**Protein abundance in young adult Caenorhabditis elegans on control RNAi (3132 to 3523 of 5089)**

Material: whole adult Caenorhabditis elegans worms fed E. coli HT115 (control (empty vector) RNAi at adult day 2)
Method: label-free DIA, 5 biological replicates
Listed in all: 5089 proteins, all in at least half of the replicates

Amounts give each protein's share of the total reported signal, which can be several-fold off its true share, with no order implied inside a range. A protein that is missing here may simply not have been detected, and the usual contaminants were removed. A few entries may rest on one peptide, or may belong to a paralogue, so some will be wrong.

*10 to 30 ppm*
5N226 (Putative low density lipoprotein receptor associated protein (37.4 kD))
aagr-4 (Acid Alpha Glucosidase Relate)
abhd-3.1 (ABHydrolase Domain containing homolog)
abt-4 (ABC Transporter family)
acin-1 (ACINus (Mammalian Apoptotic Chromatin condensation Inducer in the Nucleus) homolog)
ajm-1 (Apical junction molecule ajm-1)
alh-11 (ALdehyde deHydrogenase)
alh-5 (Aldehyde dehydrogenase)
allo-1 (Allophagy receptor allo-1)
ani-2 (Anillin-like protein 2)
apc-17 (Anaphase Promoting Complex see also mat)
aph-2 (Nicastrin)
aps-3 (AdaPtin, Small chain (Clathrin associated complex))
aqp-11 (AQuaPorin or aquaglyceroporin related)
arf-1.1 (ADP-ribosylation factor 1-like 1)
arrd-14 (ARRestin Domain protein)
asp-12 (ASpartyl Protease)
asp-8 (ASpartyl Protease)
atg-3 (Autophagy-related protein 3)
B0001.4 (Probable uridine-cytidine kinase)
B0024.10 (TUG ubiquitin-like domain-containing protein)
B0272.4 (Uncharacterized protein B0272.4)
B0513.2 (THO complex subunit 7 homolog)
bcmo-2 (Beta-Carotene 15,15'-MonoOxygenase)
best-14 (Bestrophin homolog 14)
bet-2 (BET (Two bromodomains) family protein)
blos-2 (Biogenesis of lysosome-related organelles complex 1 subunit 2)
bra-2 (BMP Receptor Associated protein family)
bre-1 (GDP-mannose 4,6 dehydratase 1)
C01F1.1 (Transcription initiation factor IIF subunit alpha)
C01G10.9 (Methylthioribose-1-phosphate isomerase)
C01G5.5 (NADP-dependent oxidoreductase domain-containing protein)
C02B10.6 (Protein-tyrosine-phosphatase)
C03F11.3 (Uncharacterized protein C03F11.3)
C04F12.5 (Activin_recp domain-containing protein)
C05D2.8 (DUF3598 domain-containing protein)
C06E1.9 (Uncharacterized protein C06E1.9)
C06H5.6 (Major facilitator superfamily (MFS) profile domain-containing protein)
C09D4.1 (Uncharacterized MFS-type transporter C09D4.1)
C10G8.8 (HABP4_PAI-RBP1 domain-containing protein)
C14B9.8 (Probable phosphorylase b kinase regulatory subunit alpha)
C16C10.2 (Probable U3 small nucleolar RNA-associated protein 11)
C16C2.4 (BSD domain-containing protein)
C17G10.1 (uS12 prolyl 3-hydroxylase)
C18D11.1 (Uncharacterized protein)
C26F1.3 (Uncharacterized protein C26F1.3)
C29F7.1 (CHK kinase-like domain-containing protein)
C30H6.8 (protein-disulfide reductase)
C30H6.9 (Altered inheritance of mitochondria protein 36, mitochondrial)
C33A12.3 (UPF0462 protein C4orf33 homolog)
C34C6.4 (Glucose-methanol-choline oxidoreductase N-terminal domain-containing protein)
C36B7.6 (Cleft lip and palate transmembrane protein 1 homolog)
C38D4.4 (HTH OST-type domain-containing protein)
C39H7.4 (MARVEL domain-containing protein)
C40H1.7 (Uncharacterized protein)
C44B7.7 (gamma-glutamylcyclotransferase)
C48B6.2 (U3 small nucleolar ribonucleoprotein protein imp3)
C53A5.17 (tRNA (guanine(37)-N(1))-methyltransferase)
C53B4.3 (Major facilitator superfamily (MFS) profile domain-containing protein)
C54D10.8 (Protein containing ALS2cr12 (ALS2CR12) signature)
cav-1 (Caveolin-1)
ccct-1 (Coiled-coil and C2 domain-containing protein 1-like)
ccr-4 (CCR (Yeast CCR4/NOT complex component) homolog)
cdk-9 (Probable cyclin-dependent kinase 9)
cdl-1 (Histone RNA hairpin-binding protein)
CELE_D1069.3 (Hyccin)
CELE_E01A2.5 (Diphthine--ammonia ligase)
CELE_E02H4.6 (non-specific serine/threonine protein kinase)
CELE_F07F6.8 (Apolipoprotein L3-like)
CELE_F08F8.9 (Uncharacterized protein)
CELE_F09C8.1 (Triacylglycerol lipase)
CELE_F09E5.11 (Transmembrane protein 199)
CELE_F11A5.9 (Major facilitator superfamily (MFS) profile domain-containing protein)
CELE_F13G3.6 (Glycosyltransferase 2-like domain-containing protein)
CELE_F15E6.3 (RNA binding protein)
CELE_F20D6.5 (CHK kinase-like domain-containing protein)
CELE_F21C10.7 (Ig-like domain-containing protein)
CELE_F25H9.6 (Flavoprotein domain-containing protein)
CELE_F25H9.7 (Succinate dehydrogenase assembly factor 3)
CELE_F28H1.4 (MARVEL domain-containing protein)
CELE_F29B9.8 (Serpentine Receptor, class T)
CELE_F30F8.9 (Letm1 RBD domain-containing protein)
CELE_F35H10.6 (Spindle and kinetochore-associated protein 2)
CELE_F40F8.11 (NADAR domain-containing protein)
CELE_F44E2.10 (Malectin domain-containing protein)
CELE_F46B6.5 (LisH domain-containing protein)
CELE_F47B7.2 (Sulfhydryl oxidase)
CELE_F48D6.4 (NADH-ubiquinone oxidoreductase subunit)
CELE_F53B3.6 (RNA-binding protein 6)
CELE_F53H1.1 (RNA helicase)
CELE_F54A3.2 (TOG domain-containing protein)
CELE_F54C9.9 (Protein KRI1 homolog)
CELE_F57B10.8 (Activator of basal transcription 1)
CELE_F57H12.6 (DUF148 domain-containing protein)
CELE_F59A2.5 (L antigen family member 3)
CELE_F59B1.8 (CHK kinase-like domain-containing protein)
CELE_H02I12.5 (MEiosis-to-MItosis transition associated)
CELE_H20J04.4 (RNA helicase)
CELE_H20J04.9 (Methyltransferase domain-containing protein)
CELE_H21P03.2 (Non-structural maintenance of chromosomes element 4)
CELE_H27A22.1 (Glutaminyl-peptide cyclotransferase)
CELE_K01A11.2 (protein-histidine N-methyltransferase)
CELE_K04G2.9 (MARVEL domain-containing protein)
CELE_K07F5.14 (NUC153 domain-containing protein)
CELE_K11D2.5 (Mitochondrial transcription termination factor family protein)
CELE_M04C9.3 (Pyroglutamyl-peptidase 1)
CELE_M05D6.2 (T-complex protein 11-like protein 1)
CELE_R02F11.3 (Cation efflux protein cytoplasmic domain-containing protein)
CELE_R07E5.11 (Intraflagellar transport protein 46 homolog)
CELE_R08F11.1 (Non-lysosomal glucosylceramidase)
CELE_R13D11.4 (aralkylamine N-acetyltransferase)
CELE_R148.5 (PID domain-containing protein)
CELE_R186.7 (Pinin/SDK/MemA protein domain-containing protein)
CELE_T01D3.5 (Zinc transporter ZIP9)
CELE_T02B5.3 (Carboxylic ester hydrolase)
CELE_T04A11.1 (Phenazine biosynthesis-like domain-containing protein)
CELE_T05H4.10 (Nucleolar pre-ribosomal-associated protein 1 C-terminal domain-containing protein)
CELE_T07D3.9 (HotDog ACOT-type domain-containing protein)
CELE_T08G11.4 (Trimethylguanosine synthase)
CELE_T10B11.6 (Transmembrane protein 53)
CELE_T16G1.9 (EIF3k)
CELE_T23H2.3 (Transcription termination factor 2)
CELE_T24A6.20 (YitH/HolE acetyltransferase (GNAT) domain-containing protein)
CELE_T24B8.7 (Ubiquitin carboxyl-terminal hydrolase)
CELE_T26E3.4 (RWD domain-containing protein)
CELE_T27A3.6 (Molybdopterin synthase catalytic subunit)
CELE_T27A3.7 (Phorbol-ester/DAG-type domain-containing protein)
CELE_T28H10.2 (ShKT domain-containing protein)
CELE_VC5.2 (Laminin EGF-like domain-containing protein)
CELE_W03D8.9 (Membrane transporter protein)
CELE_W06B4.2 (N-acetyl-D-glucosamine kinase)
CELE_W10G11.19 (DUF4105 domain-containing protein)
CELE_Y105E8A.3 (Proton-coupled zinc antiporter SLC30A5)
CELE_Y119D3B.21 (Protein KRI1 homolog)
CELE_Y14H12B.1 (DUF659 domain-containing protein)
CELE_Y17G7B.10 (NAD kinase 2, mitochondrial)
CELE_Y37A1B.17 (SH3 domain-containing GRB2-like protein)
CELE_Y38A10A.7 (N-alpha-acetyltransferase 40)
CELE_Y39A3CL.1 (Minor tail protein)
CELE_Y39A3CL.4 (TLDc domain-containing protein)
CELE_Y41D4B.11 (DUF1014-domain-containing protein)
CELE_Y43F4B.7 (Amino acid transporter transmembrane domain-containing protein)
CELE_Y46D2A.2 (CUB_2 domain-containing protein)
CELE_Y47D3A.29 (DNA polymerase)
CELE_Y47G6A.9 (DNA-directed RNA polymerase III subunit)
CELE_Y48B6A.13 (Diphosphomevalonate decarboxylase)
CELE_Y48C3A.3 (Failed axon connections homolog)
CELE_Y48G10A.2 (RING-type E3 ubiquitin transferase)
CELE_Y51A2D.18 (Major facilitator superfamily (MFS) profile domain-containing protein)
CELE_Y53F4B.18 (Amidase domain-containing protein)
CELE_Y57G11C.33 (Ras modification protein ERF4)
CELE_Y61A9LA.10 (Bms1-type G domain-containing protein)
CELE_Y62H9A.3 (Candidate secreted effector protein)
CELE_Y66D12A.19 (ArgoN domain-containing protein)
CELE_Y69H2.7 (ATP-dependent DNA helicase)
CELE_Y71H2AM.2 (Phosphatidylinositol-4,5-bisphosphate 4-phosphatase)
CELE_Y71H2B.2 (Phosphorylated adapter RNA export protein)
CELE_Y73F8A.24 (General transcription factor IIH subunit 4)
CELE_Y75B8A.14 (GPN-loop GTPase 3)
CELE_Y80D3A.9 (DUF833-domain-containing protein)
CELE_Y94H6A.5 (RNA helicase)
CELE_ZC155.4 (GP-PDE domain-containing protein)
CELE_ZC204.12 (MATH domain-containing protein)
CELE_ZC477.3 (Coiled-coil domain-containing protein 51)
CELE_ZK180.6 (Prion-like-(Q/N-rich)-domain-bearing protein)
CELE_ZK228.4 (N-acetyltransferase domain-containing protein)
CELE_ZK822.2 (SXP/RAL-2 family protein Ani s 5-like cation-binding domain-containing protein)
cgr-1 (CRAL/TRIO and GOLD domain suppressor of activated Ras)
chaf-1 (CHromatin Assembly Factor)
chpf-1 (Calcineurin-like EF-Hand Protein Family member)
cids-1 (CID domain-containing protein 1)
clec-186 (C-type LECtin)
clec-218 (C-type LECtin)
clec-222 (C-type LECtin)
clec-223 (C-type LECtin)
clec-66 (C-type LECtin)
cls-2 (Protein CLASP-2)
cnnm-1 (Metal transporter cnnm-1)
cogc-6 (Conserved oligomeric Golgi complex subunit 6)
col-98 (COLlagen)
cox-11 (Cytochrome OXidase assembly protein)
cpf-1 (Cleavage and Polyadenylation Factor)
cpna-1 (Copine family protein 1)
crld-1 (Protein disulfide isomerase crld-1)
crml-1 (CARMIL (Capping, ARp2/3, Myosin I Linker protein) homolog)
cua-1 (CU (Copper) ATPase)
cwf-19L1 (CWF19-like protein 1 homolog)
cyp-13A5 (Putative cytochrome P450 CYP13A5)
cyp-14a3 (CYtochrome P450 family)
daf-36 (Cholesterol 7-desaturase)
dbr-1 (Lariat debranching enzyme)
dhp-2 (Dihydropyrimidinase 2)
dod-17 (Downstream Of DAF-16 (Regulated by DAF-16))
dod-18 (Downstream Of DAF-16 (Regulated by DAF-16))
drr-1 (Dietary Restriction Response (WT but not eat-2 lifespan increased))
dur-1 (Dauer Up-Regulated)
E02H1.1 (Probable dimethyladenosine transferase)
eak-7 (Enhancer of AKt-1 null)
egg-4/egg-5 (Inactive protein-tyrosine phosphatase egg-4)
elpc-4 (Elongator complex protein 4)
enpp-1 (Ectonucleotide pyrophosphatase/phosphodiesterase C27A7.1)
esyt-2 (Extended SYnapTotagmin homolog)
evl-14 (Cnd1 domain-containing protein)
exos-3 (EXOSome (Multiexonuclease complex) component)
F10E9.4 (Uncharacterized protein F10E9.4)
F32A5.4 (Uncharacterized protein F32A5.4)
F37A4.1 (Uncharacterized protein F37A4.1)
F42H10.6 (Putative esterase F42H10.6)
F46B6.12 (UPF0587 protein F46B6.12)
F46F11.1 (Inositol hexakisphosphate and diphosphoinositol-pentakisphosphate kinase)
F52C9.3 (Uncharacterized protein F52C9.3)
famk-1 (Extracellular serine/threonine protein kinase CeFam20)
fat-3 (Delta(6)-fatty-acid desaturase fat-3)
fbxa-64 (F-box A protein)
fbxa-72 (F-box A protein)
fipp-1 (Factor Interacting with Poly(A) Polymerase)
flad-1 (Probable FAD synthase)
fmo-2 (Dimethylaniline monooxygenase)
fmo-3 (Dimethylaniline monooxygenase)
fzy-1 (WD repeat-containing protein fzy-1)
gck-1 (Germinal center kinase 1)
gem-4 (Gon-2 Extragenic Modifier)
gip-2 (Gamma-tubulin interacting protein 2)
gly-7 (Probable N-acetylgalactosaminyltransferase 7)
grsp-3 (Glycine Rich Secreted Protein)
grsp-4 (Glycine Rich Secreted Protein)
gst-24 (Glutathione S-Transferase)
gst-35 (Glutathione S-Transferase)
henn-1 (Small RNA 2'-O-methyltransferase)
hex-1 (Beta-hexosaminidase A)
hex-2 (HEXosaminidase)
his-74 (Histone H3.3-like type 2)
hmr-1 (Cadherin-related hmr-1)
hpo-35 (PB1 domain-containing protein)
hpo-40 (Hypersensitive to pore-forming toxin protein 40)
hrpf-2 (HnRNP F homolog)
hsf-1 (Heat shock transcription factor hsf-1)
hsp-16.41 (Heat shock protein Hsp-16.41)
hum-5 (Heavy chain, Unconventional Myosin)
hxk-1 (Phosphotransferase)
ifc-1 (Intermediate filament protein ifc-1)
ifo-1 (Intermediate Filament Organize)
inx-12 (Innexin-12)
jhdm-1 (JmjC domain-containing histone demethylation protein 1)
kcc-2 (K+/Cl-Cotransporter)
klp-18 (Kinesin-like protein)
laat-1 (Lysosomal amino acid transporter 1)
lact-4 (Beta-LACTamase domain containing)
lars-2 (Leucyl Amino-acyl tRNA Synthetase)
lec-12 (Galectin)
leo-1 (RNA polymerase-associated protein LEO1)
lin-10 (Protein lin-10)
lin-24 (CABIT domain-containing protein)
lin-33 (Ras-associating domain-containing protein)
lin-40 (DIOX_N domain-containing protein)
lmtr-5 (Late endosomal/lysosomal adaptor, Mapk (MAPK) and mToR (MTOR) activator homolog)
lpr-3 (LiPocalin-Related protein)
lsm-1 (LSM Sm-like protein)
lsm-5 (LSM Sm-like protein)
luc-7L (LUC7-related splicing factor homolog)
map-1 (Methionine aminopeptidase 1)
max-2 (Serine/threonine-protein kinase max-2)
mca-1 (Plasma membrane calcium-transporting ATPase mca-1)
mcu-1 (Calcium uniporter protein, mitochondrial)
mdt-4 (Mediator of RNA polymerase II transcription subunit 4)
mei-1 (Meiotic spindle formation protein mei-1)
mex-3 (Muscle EXcess)
mfn-1 (Mitoferrin)
mics-1 (Mitochondrial scaffolding protein 1)
mpc-1 (Probable mitochondrial pyruvate carrier 1)
mpst-6 (MercaptoPyruvate SulfurTransferase homolog)
mrp-2 (ABC-type glutathione-S-conjugate transporter)
mrpl-17 (Mitochondrial Ribosomal Protein, Large)
mrpl-18 (Large ribosomal subunit protein uL18m)
mrpl-30 (Mitochondrial Ribosomal Protein, Large)
mrpl-32 (Large ribosomal subunit protein bL32m)
mrps-18b (Mitochondrial Ribosomal Protein, Small)
mrps-24 (Small ribosomal subunit protein uS3m)
mrps-26 (Mitochondrial Ribosomal Protein, Small)
mrps-33 (Mitochondrial Ribosomal Protein, Small)
msh-2 (MSH (MutS Homolog) family)
msh-6 (MSH (MutS Homolog) family)
mtm-3 (Phosphatidylinositol-3,5-bisphosphate 3-phosphatase MTMR3)
mtp-18 (Mitochondrial fission process protein 1)
nape-2 (N-acyl-phosphatidylethanolamine-hydrolyzing phospholipase D 2)
nasp-1 (Protein NASP homolog 1)
ndx-6 (Putative nudix hydrolase 6)
nex-3 (Annexin)
nit-1 (NITrilase)
nlp-31/nlp-30/nlp-29/… (Neuropeptide-like protein 31)
nol-10 (NucleOLar protein)
npl-4.1 (Nuclear protein localization protein 4 homolog 1)
obr-1 (Oxysterol-binding protein)
oma-2 (CCCH-type zinc finger protein oma-2)
panl-3 (PAN2-PAN3 deadenylation complex subunit PAN3)
pch-2 (Putative pachytene checkpoint protein 2)
pcp-2 (Prolyl Carboxy Peptidase like)
pdcd-2 (PDCD (Mammalian ProgrammeD Cell Death protein) homolog)
pde-4 (Probable 3',5'-cyclic-AMP phosphodiesterase pde-4)
pept-2 (Peptide transporter family 2)
pfkb-1.2 (6-phosphofructo-2-kinase/fructose-2,6-bisphosphatase)
pfut-1 (GDP-fucose protein O-fucosyltransferase 1)
pie-1 (Pharynx and intestine in excess protein 1)
pigv-1 (GPI mannosyltransferase pigv-1)
pmk-1 (Mitogen-activated protein kinase pmk-1)
ppfr-1 (Serine/threonine-protein phosphatase 4 regulatory subunit 1)
ppfr-4 (Serine/threonine-protein phosphatase 4 regulatory subunit ppfr-4)
ppgn-1 (ParaPleGiN AAA protease family)
pqn-24 (Prion-like-(Q/N-rich)-domain-bearing protein)
pqn-51 (Prion-like-(Q/N-rich)-domain-bearing protein)
pqn-70 (Prion-like-(Q/N-rich)-domain-bearing protein)
pri-2 (DNA primase large subunit)
prmt-6 (PRotein arginine MethylTransferase)
pro-1 (Pre-rRNA-processing protein pro-1)
prpf-4 (Vertebrate Pre-mRNA Processing Factor)
psf-2 (Probable DNA replication complex GINS protein PSF2)
psmd-9 (Probable 26S proteasome non-ATPase regulatory subunit 9)
puf-9 (PUF (Pumilio/FBF) domain-containing)
rabn-5 (RABaptiN (Rab effector))
rig-3 (Neuronal immunoglobulin domain-containing protein rig-3)
rmd-3 (Regulator of Microtubule Dynamics)
rnp-8 (RNP (RRM RNA binding domain) containing)
rpc-2 (DNA-directed RNA polymerase subunit beta)
rpom-1 (DNA-directed RNA polymerase)
sdz-27 (SKN-1 Dependent Zygotic transcript)
sdz-8 (SKN-1 Dependent Zygotic transcript)
sek-1 (Dual specificity mitogen-activated protein kinase kinase sek-1)
sel-11 (E3 ubiquitin-protein ligase hrd-1)
selt-1.1 (Thioredoxin reductase-like selenoprotein T homolog selt-1.1)
set-29 (SET (Trithorax/polycomb) domain containing)
sgk-1 (Serine/threonine-protein kinase sgk-1)
skih-2 (SKI (Yeast SuperKIller) Helicase homolog)
smc-3 (Structural maintenance of chromosomes protein 3)
smgl-1 (Neuroblastoma-amplified sequence)
smn-1 (SMN (Human Survival Motor Neuron gene) homolog)
sox-3/sox-2 (Transcription factor sox-3)
spr-5 (Lysine-specific histone demethylase 1)
sqst-2 (SeQueSTosome related)
sqt-1 (Cuticle collagen sqt-1)
sto-1 (Stomatin-1)
symk-1 (SYMpleKin cleavage and polyadenylation factor)
syx-4 (Putative syntaxin-4)
T19C3.3 (Uncharacterized protein T19C3.3)
T20B12.3 (Uncharacterized protein T20B12.3)
T23D8.3 (Protein LTV1 homolog)
T27F6.6 (Putative neutral sphingomyelinase)
tag-131 (Neuferricin homolog)
tag-153 (NOT2/NOT3/NOT5 C-terminal domain-containing protein)
tag-184 (UTP small subunit (SSU) processome component homolog)
tag-340 (START domain-containing protein)
tag-96 (Galactokinase)
tat-5 (Probable phospholipid-transporting ATPase tat-5)
tbc-15 (TBC (Tre-2/Bub2/Cdc16) domain family)
tgt-2 (Queuine tRNA-ribosyltransferase accessory subunit 2)
timm-17B.1 (Probable mitochondrial import inner membrane translocase subunit tim-17B.1)
tns-1 (Tensin homolog)
tric-1B.1 (Trimeric intracellular cation channel type 1B.1)
trpp-3 (Trafficking protein particle complex subunit 3 homolog)
trpp-4 (TRansport Protein Particle)
trx-2 (Probable thioredoxin-2)
trx-4 (Thioredoxin)
ttr-54 (TransThyretin-Related family domain)
ttr-7 (TransThyretin-Related family domain)
uaf-2 (U2AF splicing factor)
ubc-26 (UBiquitin Conjugating enzyme)
ubh-1 (Ubiquitin carboxyl-terminal hydrolase)
ubxn-4 (UBX domain-containing protein 4)
ufc-1 (Ubiquitin-fold modifier-conjugating enzyme 1)
ufd-2 (Ubiquitin conjugation factor E4 ufd-2)
ugt-13 (UDP-GlucuronosylTransferase)
ugt-16 (UDP-glucuronosyltransferase)
ugt-41 (UDP-GlucuronosylTransferase)
unc-96 (CRE-UNC-96 protein)
uri-1 (URI (Unconventional prefoldin RPB5 Interactor) homolog)
vha-7 (V-type proton ATPase 116 kDa subunit a 4)
vps-24 (Related to yeast Vacuolar Protein Sorting factor)
vps-36 (Related to yeast Vacuolar Protein Sorting factor)
wars-2 (Tryptophan--tRNA ligase, mitochondrial)
wdfy-2 (WD repeat and FYVE domain-containing protein 2)
wrb-1 (WRB (Human W(Tryptophan)-Rich Basic nuclear protein) homolog)
wsp-1 (WASP (Actin cytoskeleton modulator) homolog)
Y104H12D.2 (Piwi domain-containing protein)
Y105C5B.9 (Phytanoyl-CoA dioxygenase domain-containing protein 1 homolog)
Y82E9BR.3 (ATP synthase c subunit)
yif-1 (YIP1-Interacting Factor homolog)
ZC434.4 (Ribosomal RNA-processing protein 7 homolog)
ZK1127.5 (Probable RNA 3'-terminal phosphate cyclase-like protein)
ZK1128.1 (Protein arginine methyltransferase NDUFAF7 homolog, mitochondrial)
ZK1320.2 (Uncharacterized protein ZK1320.2)
ZK370.4 (Patatin-like phospholipase domain-containing protein ZK370.4)
ZK632.12 (Uncharacterized protein ZK632.12)
ZK686.2 (Putative ATP-dependent RNA helicase ZK686.2)